# Schizosaccharomyces pombe rpp202 Large ribosomal subunit protein P2B

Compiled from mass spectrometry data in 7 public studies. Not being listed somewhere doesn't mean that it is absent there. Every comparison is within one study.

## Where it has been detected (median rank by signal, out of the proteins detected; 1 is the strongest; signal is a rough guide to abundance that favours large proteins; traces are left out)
• cultured cells	#720 of 2400 (4 studies, 550 to 1500)

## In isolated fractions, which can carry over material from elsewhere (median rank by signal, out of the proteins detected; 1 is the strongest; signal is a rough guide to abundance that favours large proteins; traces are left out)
• cultured cells, culture medium	#370 of 2800 (1 study)

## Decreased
• phosphate-free medium for 8 h vs before starvation [Schizosaccharomyces pombe whole-cell lysates]: 1.4×
• phosphate-free medium for 12 h vs before starvation [Schizosaccharomyces pombe whole-cell lysates]: 1.7×
• phosphate-free medium for 24 h vs before starvation [Schizosaccharomyces pombe whole-cell lysates]: 2.8×

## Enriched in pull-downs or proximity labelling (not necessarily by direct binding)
• Hap2-GFP pull-down vs untagged control [anti-GFP pull-downs from fission yeast cells]: quantified only in Hap2-GFP bait (n=3)